# Galectin (lgals3) in Xenopus tropicalis [A0A803K0P8]

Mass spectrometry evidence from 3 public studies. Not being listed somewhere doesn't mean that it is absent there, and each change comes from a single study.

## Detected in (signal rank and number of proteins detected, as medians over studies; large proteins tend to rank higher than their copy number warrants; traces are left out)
- toe tip [#110 of 2300 (1 study)]
- toe tip with claw [#160 of 2100 (1 study)]
- back skin [#230 of 2100 (1 study)]
- embryo [#530 of 1900 (1 study)]

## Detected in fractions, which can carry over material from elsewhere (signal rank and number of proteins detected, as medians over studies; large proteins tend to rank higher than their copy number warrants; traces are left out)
- skin, stratum corneum [#130 of 1200 (1 study)]